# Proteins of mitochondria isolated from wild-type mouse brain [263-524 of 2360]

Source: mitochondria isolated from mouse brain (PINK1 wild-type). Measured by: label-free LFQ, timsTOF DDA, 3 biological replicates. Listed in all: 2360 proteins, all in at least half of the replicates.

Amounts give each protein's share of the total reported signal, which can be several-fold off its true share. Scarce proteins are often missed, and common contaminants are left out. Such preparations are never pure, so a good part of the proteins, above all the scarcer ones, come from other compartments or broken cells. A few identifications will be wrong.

| Gene | Description | Amount (%) | Known location |
| --- | --- | --- | --- |
| Atp6v1e1 | V-type proton ATPase subunit E 1 | 0.065 | apical cell membrane and cytoplasmic vesicle |
| Slc3a2 | Amino acid transporter heavy chain SLC3A2 | 0.063 | apical cell membrane and cell membrane |
| Tagln3 | Transgelin-3 | 0.063 |  |
| Cadm3 | Cell adhesion molecule 3 | 0.063 | cell membrane and cell junction |
| Hspa4 | Heat shock 70 kDa protein 4 | 0.063 | cytoplasm |
| Gdi2 | Rab GDP dissociation inhibitor beta | 0.062 | cytoplasm and membrane |
| Rab2a | Ras-related protein Rab-2A | 0.062 | endoplasmic reticulum and melanosome |
| Dynll2 | Dynein light chain 2, cytoplasmic | 0.062 | cytoplasm and cytoskeleton |
| Tkt | Transketolase | 0.061 |  |
| Cd81 | CD81 antigen | 0.061 | cell membrane and basolateral cell membrane |
| Rab6b | Ras-related protein Rab-6B | 0.06 | Golgi and endoplasmic reticulum |
| Epb41l3 | Band 4.1-like protein 3 | 0.06 | cytoplasm and cytoskeleton |
| Camkv | CaM kinase-like vesicle-associated protein | 0.059 | cell membrane and cytoplasmic vesicle membrane |
| Sirpa | Tyrosine-protein phosphatase non-receptor type substrate 1 | 0.059 | membrane |
| Rtn4 | Reticulon-4 | 0.058 | endoplasmic reticulum and cell membrane |
| Chchd3 | MICOS complex subunit Mic19 | 0.058 | mitochondrion and cytoplasm |
| Arhgdia | Rho GDP-dissociation inhibitor 1 | 0.058 | cytoplasm |
| Gm20390 | Nucleoside diphosphate kinase | 0.057 |  |
| Capza2 | F-actin-capping protein subunit alpha-2 | 0.057 |  |
| Septin3 | Neuronal-specific septin-3 | 0.057 | cytoplasm and cytoskeleton |
| Mgst3 | Glutathione S-transferase 3, mitochondrial | 0.057 | mitochondrion |
| Acaa2 | 3-ketoacyl-CoA thiolase, mitochondrial | 0.057 | mitochondrion |
| Cisd1 | CDGSH iron-sulfur domain-containing protein 1 | 0.056 | mitochondrion |
| Gng2 | Guanine nucleotide-binding protein G(I)/G(S)/G(O) subunit gamma-2 | 0.056 | cell membrane |
| Ncdn | Neurochondrin | 0.055 | cytoplasm and cytosol |
| Dpysl3 | Dihydropyrimidinase-related protein 3 | 0.055 | cytoplasm and cell projection |
| Snap91 | Clathrin coat assembly protein AP180 | 0.055 | cell membrane and membrane |
| Hadhb | Trifunctional enzyme subunit beta, mitochondrial | 0.055 | mitochondrion and endoplasmic reticulum |
| Synj1 | Synaptojanin-1 | 0.054 | cytoplasm and perinuclear region |
| Nfasc | Neurofascin | 0.054 |  |
| Pcca | Propionyl-CoA carboxylase alpha chain, mitochondrial | 0.054 | mitochondrion |
| Myo5a | Unconventional myosin-Va | 0.054 |  |
| Stx1a | Syntaxin-1A | 0.054 | cytoplasmic vesicle and secretory vesicle |
| Ndufc2 | NADH dehydrogenase [ubiquinone] 1 subunit C2 | 0.054 | mitochondrion |
| Acot7 | Cytosolic acyl coenzyme A thioester hydrolase | 0.053 | cytoplasm and cytosol |
| Atp6v1g2 | V-type proton ATPase subunit G 2 | 0.053 | melanosome and cytoplasmic vesicle |
| Them4 | Acyl-coenzyme A thioesterase THEM4 | 0.053 | cell membrane and cell projection |
| Atp5mf | ATP synthase F(0) complex subunit f, mitochondrial | 0.053 | mitochondrion |
| Auh | Methylglutaconyl-CoA hydratase, mitochondrial | 0.052 | mitochondrion |
| Gpm6a | Neuronal membrane glycoprotein M6-a | 0.052 | cell membrane and cell projection |
| Lonp1 | Lon protease homolog, mitochondrial | 0.052 | mitochondrion |
| Ndufb7 | NADH dehydrogenase [ubiquinone] 1 beta subcomplex subunit 7 | 0.051 | mitochondrion |
| Iars2 | Isoleucine--tRNA ligase, mitochondrial | 0.051 | mitochondrion |
| Bin1 | Myc box-dependent-interacting protein 1 | 0.051 | nucleus and cytoplasm |
| Fahd2a | Oxaloacetate tautomerase Fahd2a, mitochondrial | 0.05 | mitochondrion |
| Gnaq | Guanine nucleotide-binding protein G(q) subunit alpha | 0.05 | cell membrane and Golgi |
| Nnt | NAD(P) transhydrogenase, mitochondrial | 0.05 | mitochondrion |
| Napg | Gamma-soluble NSF attachment protein | 0.05 | membrane and Golgi |
| Actn4 | Alpha-actinin-4 | 0.05 | nucleus and cytoplasm |
| Ctsb | Cathepsin B | 0.049 | lysosome and melanosome |
| Rac1 | Ras-related C3 botulinum toxin substrate 1 | 0.049 | cell membrane and melanosome |
| Maoa | Amine oxidase [flavin-containing] A | 0.049 | mitochondrion |
| Gdap1 | Ganglioside-induced differentiation-associated protein 1 | 0.048 | mitochondrion and cytoplasm |
| Gk | Glycerol kinase | 0.048 | mitochondrion and nucleus |
| Ndufa7 | NADH dehydrogenase [ubiquinone] 1 alpha subcomplex subunit 7 | 0.048 | mitochondrion |
| Cldn11 | Claudin-11 | 0.047 | cell junction and tight junction |
| Ak3 | GTP:AMP phosphotransferase AK3, mitochondrial | 0.047 | mitochondrion |
| Qdpr | Dihydropteridine reductase | 0.047 |  |
| Eef1a2 | Elongation factor 1-alpha 2 | 0.047 | endoplasmic reticulum |
| Fabp5 | Fatty acid-binding protein 5 | 0.047 | cytoplasm and nucleus |
| Stip1 | Stress-induced-phosphoprotein 1 | 0.047 | cytoplasm and nucleus |
| Palm | Paralemmin-1 | 0.047 | cell membrane and cell projection |
| Ivd | Isovaleryl-CoA dehydrogenase, mitochondrial | 0.046 | mitochondrion |
| Sfxn5 | Sideroflexin-5 | 0.046 | mitochondrion |
| Ndufa6 | NADH dehydrogenase [ubiquinone] 1 alpha subcomplex subunit 6 | 0.046 | mitochondrion |
| Ndufb8 | NADH dehydrogenase [ubiquinone] 1 beta subcomplex subunit 8, mitochondrial | 0.045 | mitochondrion |
| Dnm1l | Dynamin-1-like protein | 0.045 | cytoplasm and cytosol |
| Nckap1 | Nck-associated protein 1 | 0.045 | cell membrane and cell projection |
| Septin6 | Septin-6 | 0.045 | cytoplasm and cytoskeleton |
| Cadps | Calcium-dependent secretion activator 1 | 0.045 | synapse and cytoplasmic vesicle |
| Cand1 | Cullin-associated NEDD8-dissociated protein 1 | 0.045 | cytoplasm and nucleus |
| Acsl6 | Long-chain-fatty-acid--CoA ligase | 0.045 |  |
| Hpcal1 | Hippocalcin-like protein 1 | 0.045 | membrane |
| Aifm1 | Apoptosis-inducing factor 1, mitochondrial | 0.044 | mitochondrion and cytoplasm |
| Bphl | Serine hydrolase BPHL | 0.044 | mitochondrion |
| Anxa6 | Annexin | 0.044 |  |
| Rab7a | Ras-related protein Rab-7a | 0.043 | cytoplasmic vesicle and phagosome membrane |
| Igsf8 | Immunoglobulin superfamily member 8 | 0.043 | cell membrane |
| Plcb1 | 1-phosphatidylinositol 4,5-bisphosphate phosphodiesterase beta-1 | 0.043 | nucleus and cytoplasm |
| Tppp | Tubulin polymerization-promoting protein | 0.043 | Golgi and cytoplasm |
| Gda | Guanine deaminase | 0.042 |  |
| Agk | Acylglycerol kinase, mitochondrial | 0.042 | mitochondrion |
| Tst | Thiosulfate sulfurtransferase | 0.042 | mitochondrion |
| Ndufs7 | NADH dehydrogenase [ubiquinone] iron-sulfur protein 7, mitochondrial | 0.042 | mitochondrion |
| Ppp2ca | Serine/threonine-protein phosphatase 2A catalytic subunit alpha isoform | 0.042 | cytoplasm and nucleus |
| Syt2 | Synaptotagmin | 0.042 |  |
| Oat | Ornithine aminotransferase, mitochondrial | 0.042 | mitochondrion |
| Ndufb11 | NADH dehydrogenase [ubiquinone] 1 beta subcomplex subunit 11, mitochondrial | 0.042 | mitochondrion |
| Actr3 | Actin-related protein 3 | 0.042 | cytoplasm and cytoskeleton |
| Uqcr10 | Cytochrome b-c1 complex subunit 9 | 0.042 | mitochondrion |
| S100b | Protein S100-B | 0.042 | cytoplasm and nucleus |
| Atp5mk | ATP synthase F(0) complex subunit k, mitochondrial | 0.041 | mitochondrion |
| Fasn | Fatty acid synthase | 0.041 | cytoplasm and melanosome |
| Acad9 | Complex I assembly factor ACAD9, mitochondrial | 0.04 | mitochondrion |
| Lsamp | Limbic system-associated membrane protein | 0.04 | cell membrane |
| Calb2 | Calretinin | 0.04 | synapse and cell projection |
| Csrp1 | Cysteine and glycine-rich protein 1 | 0.04 | nucleus |
| Mtx2 | Metaxin-2 | 0.04 | mitochondrion |
| Ndufa11 | NADH dehydrogenase [ubiquinone] 1 alpha subcomplex subunit 11 | 0.04 | mitochondrion |
| Gja1 | Gap junction alpha-1 protein | 0.04 | cell membrane and cell junction |
| Ppa2 | Inorganic pyrophosphatase 2, mitochondrial | 0.04 | mitochondrion |
| Kgd4 | Alpha-ketoglutarate dehydrogenase component 4 | 0.04 | mitochondrion |
| Prdx1 | Peroxiredoxin-1 | 0.04 | cytoplasm |
| Dpp6 | A-type potassium channel modulatory protein DPP6 | 0.039 | cell membrane |
| Rph3a | Rabphilin-3A | 0.039 | cytoplasmic vesicle and secretory vesicle |
| Ndufa2 | NADH dehydrogenase [ubiquinone] 1 alpha subcomplex subunit 2 | 0.039 | mitochondrion |
| Fscn1 | Fascin | 0.039 | cytoplasm and cytosol |
| Hba | Hemoglobin subunit alpha | 0.039 |  |
| Cyb5b | Cytochrome b5 type B | 0.039 | mitochondrion |
| Dlg4 | Disks large homolog 4 | 0.039 | cell membrane and postsynaptic density |
| Samm50 | Sorting and assembly machinery component 50 homolog | 0.039 | mitochondrion and cytoplasm |
| Ddah1 | N(G),N(G)-dimethylarginine dimethylaminohydrolase 1 | 0.039 |  |
| Ndufs5 | NADH dehydrogenase [ubiquinone] iron-sulfur protein 5 | 0.038 | mitochondrion |
| Me3 | NADP-dependent malic enzyme, mitochondrial | 0.038 | mitochondrion |
| Isoc2a | Isochorismatase domain-containing protein 2A | 0.038 | cytoplasm and nucleus |
| Cyfip2 | Cytoplasmic FMR1-interacting protein 2 | 0.038 | cytoplasm and nucleus |
| Srcin1 | SRC kinase signaling inhibitor 1 | 0.038 | cytoplasm and cytoskeleton |
| Ntm | Neurotrimin | 0.037 | cell membrane |
| Gnai1 | Guanine nucleotide-binding protein G(i) subunit alpha-1 | 0.037 | nucleus and cytoplasm |
| Syp | Synaptophysin | 0.037 | cytoplasmic vesicle and secretory vesicle |
| Dmxl2 | DmX-like protein 2 | 0.037 | cytoplasmic vesicle and secretory vesicle |
| Chchd6 | MICOS complex subunit Mic25 | 0.037 | mitochondrion |
| Actn1 | Alpha-actinin-1 | 0.037 | cytoplasm and cytoskeleton |
| Cbr1 | Carbonyl reductase [NADPH] 1 | 0.037 | cytoplasm |
| Etfdh | Electron transfer flavoprotein-ubiquinone oxidoreductase, mitochondrial | 0.037 | mitochondrion |
| Mtatp8 | ATP synthase F(0) complex subunit 8 | 0.037 | mitochondrion |
| Pfkp | ATP-dependent 6-phosphofructokinase, platelet type | 0.036 | cytoplasm |
| Mag | Myelin-associated glycoprotein | 0.036 | cell membrane and membrane raft |
| Pfn1 | Profilin-1 | 0.035 | cytoplasm and cytoskeleton |
| Rplp2 | Large ribosomal subunit protein P2 | 0.035 |  |
| Cap1 | Adenylyl cyclase-associated protein 1 | 0.035 | cell membrane |
| Atp6v1h | V-type proton ATPase subunit H | 0.035 | cytoplasmic vesicle and clathrin-coated vesicle membrane |
| Eci1 | Enoyl-CoA delta isomerase 1, mitochondrial | 0.035 | mitochondrion |
| Pccb | Propionyl-CoA carboxylase beta chain, mitochondrial | 0.035 | mitochondrion |
| Naxe | NAD(P)H-hydrate epimerase | 0.035 | mitochondrion and secreted |
| Aldh1l1 | Cytosolic 10-formyltetrahydrofolate dehydrogenase | 0.034 | cytoplasm and cytosol |
| Park7 | Parkinson disease protein 7 homolog | 0.034 | cell membrane and cytoplasm |
| Aak1 | AP2-associated protein kinase 1 | 0.034 | cell membrane and membrane |
| Napa | Alpha-soluble NSF attachment protein | 0.034 | cell membrane |
| Gdap1l1 | Ganglioside-induced differentiation-associated protein 1-like 1 | 0.034 |  |
| Cct2 | T-complex protein 1 subunit beta | 0.034 | cytoplasm |
| Efhd2 | EF-hand domain-containing protein D2 | 0.034 | membrane raft |
| Slc6a1 | Sodium- and chloride-dependent GABA transporter 1 | 0.034 | cell membrane and presynapse |
| Dpysl5 | Dihydropyrimidinase-related protein 5 | 0.034 | cytoplasm |
| Hspa12a | Heat shock 70 kDa protein 12A | 0.034 | cytoplasm and nucleus |
| Epb41l2 | Epb4.1l2 protein | 0.034 |  |
| Rap1a | Ras-related protein Rap-1A | 0.034 | cell membrane and cell junction |
| Epb41l1 | Band 4.1-like protein 1 | 0.034 | cytoplasm and cytoskeleton |
| Hpca | Neuron-specific calcium-binding protein hippocalcin | 0.033 | cytoplasm and cytosol |
| Prkar2b | cAMP-dependent protein kinase type II-beta regulatory subunit | 0.033 | cytoplasm and cell membrane |
| Hadh | Hydroxyacyl-coenzyme A dehydrogenase, mitochondrial | 0.033 | mitochondrion and nucleus |
| Hspa4l | Heat shock 70 kDa protein 4L | 0.033 | cytoplasm and nucleus |
| Sfxn1 | Sideroflexin-1 | 0.033 | mitochondrion |
| Lap3 | Cytosol aminopeptidase | 0.033 | cytoplasm |
| Aldh7a1 | Alpha-aminoadipic semialdehyde dehydrogenase | 0.033 | cytoplasm and cytosol |
| Tpm3 | Tropomyosin 3, gamma | 0.033 |  |
| Ctnnb1 | Catenin beta-1 | 0.033 | cytoplasm and nucleus |
| Rpl4 | Large ribosomal subunit protein uL4 | 0.033 | cytoplasm |
| Atp5if1 | ATPase inhibitor, mitochondrial | 0.033 | mitochondrion |
| Prkcb | Protein kinase C beta type | 0.033 | cytoplasm and nucleus |
| Npepps | Puromycin-sensitive aminopeptidase | 0.032 | cytoplasm and cytosol |
| Ppp1ca | Serine/threonine-protein phosphatase PP1-alpha catalytic subunit | 0.032 | cytoplasm and nucleus |
| Vps35 | Vacuolar protein sorting-associated protein 35 | 0.032 | cytoplasm and membrane |
| Acot13 | Acyl-coenzyme A thioesterase 13 | 0.032 | cytoplasm and cytosol |
| Rap1gds1 | Rap1 GTPase-GDP dissociation stimulator 1 | 0.032 | cytoplasm and cytosol |
| Mpc2 | Mitochondrial pyruvate carrier 2 | 0.032 | mitochondrion |
| Asrgl1 | Isoaspartyl peptidase/L-asparaginase | 0.032 | cytoplasm |
| Rpsa | Small ribosomal subunit protein uS2 | 0.031 | cell membrane and cytoplasm |
| Rtn1 | Reticulon-1 | 0.031 | endoplasmic reticulum and Golgi |
| Amph | Amphiphysin | 0.031 | cytoplasmic vesicle and secretory vesicle |
| Ctnna2 | Catenin alpha-2 | 0.031 | cell membrane and cytoplasm |
| Gria2 | Glutamate receptor 2 | 0.031 | cell membrane and postsynaptic cell membrane |
| Rab3c | Ras-related protein Rab-3C | 0.031 | cell membrane |
| Dctn2 | Dynactin subunit 2 | 0.031 | cytoplasm and cytoskeleton |
| Usp5 | Ubiquitin carboxyl-terminal hydrolase 5 | 0.031 | cytoplasm and stress granule |
| Cct3 | T-complex protein 1 subunit gamma | 0.031 | cytoplasm |
| Phgdh | D-3-phosphoglycerate dehydrogenase | 0.031 |  |
| Cntnap1 | Contactin-associated protein 1 | 0.03 | membrane and cell junction |
| Kcnab2 | Voltage-gated potassium channel subunit beta-2 | 0.03 | cytoplasm and membrane |
| Rtn3 | Reticulon-3 | 0.03 | endoplasmic reticulum and Golgi |
| Cplx2 | Complexin-2 | 0.03 | cytoplasm and cytosol |
| Bpnt1 | 3'(2'),5'-bisphosphate nucleotidase 1 | 0.03 |  |
| Timm13 | Mitochondrial import inner membrane translocase subunit Tim13 | 0.03 | mitochondrion |
| Cct5 | T-complex protein 1 subunit epsilon | 0.03 | cytoplasm and cytoskeleton |
| Arpc1a | Actin-related protein 2/3 complex subunit 1A | 0.03 | cytoplasm and cytoskeleton |
| Rhob | Rho-related GTP-binding protein RhoB | 0.03 | late endosome membrane and cell membrane |
| Slc8a2 | Sodium/calcium exchanger 2 | 0.03 | cell membrane and basolateral cell membrane |
| Cdc42 | Cell division control protein 42 homolog | 0.029 | cell membrane and midbody |
| Cadm2 | Cell adhesion molecule 2 | 0.029 | cell membrane and synapse |
| Capzb | F-actin-capping protein subunit beta | 0.029 | cytoplasm and cytoskeleton |
| Tada2a | Transcriptional adapter 2-alpha | 0.029 | nucleus and chromosome |
| Rplp0 | Large ribosomal subunit protein uL10 | 0.029 | nucleus and cytoplasm |
| Ndufb6 | NADH dehydrogenase [ubiquinone] 1 beta subcomplex subunit 6 | 0.029 | mitochondrion |
| Pclo | Protein piccolo | 0.029 | presynaptic active zone |
| Add1 | Alpha-adducin | 0.029 | cytoplasm and cytoskeleton |
| Ncald | Neurocalcin-delta | 0.029 |  |
| Oxr1 | Oxidation resistance protein 1 | 0.029 | mitochondrion and nucleus |
| Nt5dc3 | 5'-nucleotidase domain-containing protein 3 | 0.028 |  |
| Lrp1 | Prolow-density lipoprotein receptor-related protein 1 | 0.028 | cell membrane and membrane |
| Septin8 | Septin-8 | 0.028 | cytoplasm and cytoskeleton |
| Ak4 | Adenylate kinase 4, mitochondrial | 0.028 | mitochondrion |
| Rab14 | Ras-related protein Rab-14 | 0.028 | recycling endosome and early endosome membrane |
| Hibch | 3-hydroxyisobutyryl-CoA hydrolase, mitochondrial | 0.028 | mitochondrion |
| Eef1g | Elongation factor 1-gamma | 0.027 |  |
| Cacna2d1 | Voltage-dependent calcium channel subunit alpha-2/delta-1 | 0.027 | membrane and cell membrane |
| Cplx1 | Complexin-1 | 0.027 | cytoplasm and cytosol |
| Acadvl | Very long-chain specific acyl-CoA dehydrogenase, mitochondrial | 0.027 | mitochondrion |
| Sv2b | Synaptic vesicle glycoprotein 2B | 0.027 | cytoplasmic vesicle and secretory vesicle |
| Atp6v1d | V-type proton ATPase subunit D | 0.027 | membrane and cytoplasmic vesicle |
| Atp6v1c1 | V-type proton ATPase subunit C 1 | 0.027 | cytoplasmic vesicle and secretory vesicle |
| Prrt2 | Proline-rich transmembrane protein 2 | 0.027 | cell membrane and presynaptic cell membrane |
| Mcu | Calcium uniporter protein, mitochondrial | 0.026 | mitochondrion |
| Adam22 | Disintegrin and metalloproteinase domain-containing protein 22 | 0.026 | cell membrane and cell projection |
| Pdia6 | Protein disulfide-isomerase A6 | 0.026 | endoplasmic reticulum and cell membrane |
| Pcmt1 | Protein-L-isoaspartate(D-aspartate) O-methyltransferase | 0.026 | cytoplasm and cytosol |
| Slc25a13 | Electrogenic aspartate/glutamate antiporter SLC25A13, mitochondrial | 0.026 | mitochondrion |
| Hepacam | Hepatic and glial cell adhesion molecule | 0.026 | cytoplasm and cell membrane |
| Cyrib | CYFIP-related Rac1 interactor B | 0.026 | membrane and mitochondrion |
| Rpl7a | Large ribosomal subunit protein eL8 | 0.026 | cytoplasm |
| Rhoa | Transforming protein RhoA | 0.026 | cell membrane and cytoplasm |
| Aldh1b1 | Aldehyde dehydrogenase X, mitochondrial | 0.026 | mitochondrion |
| Wdr7 | WD repeat-containing protein 7 | 0.026 |  |
| Timm8a1 | Mitochondrial import inner membrane translocase subunit Tim8 A | 0.026 | mitochondrion |
| Suclg2 | Succinate--CoA ligase [GDP-forming] subunit beta, mitochondrial | 0.026 | mitochondrion |
| Camk2g | Calcium/calmodulin-dependent protein kinase type II subunit gamma | 0.026 | sarcoplasmic reticulum membrane |
| Dnajc11 | DnaJ homolog subfamily C member 11 | 0.026 | mitochondrion |
| Acly | ATP-citrate synthase | 0.025 | cytoplasm and cytosol |
| Negr1 | Neuronal growth regulator 1 | 0.025 | cell membrane |
| Cct8 | T-complex protein 1 subunit theta | 0.025 | cytoplasm and cytoskeleton |
| L1cam | Neural cell adhesion molecule L1 | 0.025 | cell membrane and cell projection |
| Ran | GTP-binding nuclear protein Ran | 0.025 | nucleus and cytoplasm |
| Dnajc6 | Auxilin | 0.025 | cytoplasmic vesicle and clathrin-coated vesicle |
| Acsbg1 | Long-chain-fatty-acid--CoA ligase ACSBG1 | 0.025 | cytoplasm and cytoplasmic vesicle |
| Gpm6b | Neuronal membrane glycoprotein M6-b | 0.025 | membrane and cell membrane |
| Eef2 | Elongation factor 2 | 0.025 | cytoplasm and nucleus |
| Glod4 | Glyoxalase domain-containing protein 4 | 0.025 | mitochondrion |
| Sv2a | Synaptic vesicle glycoprotein 2A | 0.025 | presynapse and cytoplasmic vesicle |
| Actr2 | Actin-related protein 2 | 0.025 | cytoplasm and cytoskeleton |
| Decr1 | 2,4-dienoyl-CoA reductase [(3E)-enoyl-CoA-producing], mitochondrial | 0.025 | mitochondrion |
| Pycr2 | Pyrroline-5-carboxylate reductase 2 | 0.025 | cytoplasm and mitochondrion |
| Sccpdh | Saccharopine dehydrogenase-like oxidoreductase | 0.025 |  |
| Pafah1b1 | Platelet-activating factor acetylhydrolase IB subunit beta | 0.025 | cytoplasm and cytoskeleton |
| Mccc1 | Methylcrotonoyl-CoA carboxylase subunit alpha, mitochondrial | 0.025 | mitochondrion |
| Gabra1 | Gamma-aminobutyric acid receptor subunit alpha-1 | 0.025 | postsynaptic cell membrane and cell membrane |
| Pcsk1n | ProSAAS | 0.025 | secreted and Golgi |
| Glo1 | Lactoylglutathione lyase | 0.024 |  |
| Cd47 | Leukocyte surface antigen CD47 | 0.024 | cell membrane |
| Pea15 | Astrocytic phosphoprotein PEA-15 | 0.024 | cytoplasm |
| Fech | Ferrochelatase, mitochondrial | 0.024 | mitochondrion |
| Cltb | Clathrin light chain B | 0.024 | cytoplasmic vesicle membrane and membrane |
| Pak1 | Serine/threonine-protein kinase PAK 1 | 0.024 | cytoplasm and cell junction |
| Pck2 | Phosphoenolpyruvate carboxykinase [GTP], mitochondrial | 0.024 | mitochondrion |
| Uqcrq | Cytochrome b-c1 complex subunit 8 | 0.024 | mitochondrion |
| Asah1 | Acid ceramidase | 0.024 | lysosome and secreted |
| Naxd | ATP-dependent (S)-NAD(P)H-hydrate dehydratase | 0.024 | mitochondrion |
| Rhot1 | Mitochondrial Rho GTPase 1 | 0.024 | mitochondrion |
| P4hb | Protein disulfide-isomerase | 0.024 | endoplasmic reticulum and melanosome |
| Tsfm | Elongation factor Ts, mitochondrial | 0.024 | mitochondrion |
| Slc6a11 | Sodium- and chloride-dependent GABA transporter 3 | 0.024 | cell membrane |
| Mmut | Methylmalonyl-CoA mutase, mitochondrial | 0.024 | mitochondrion and cytoplasm |
| Gnaz | Guanine nucleotide-binding protein G(z) subunit alpha | 0.024 | membrane |
| Cnrip1 | CB1 cannabinoid receptor-interacting protein 1 | 0.024 |  |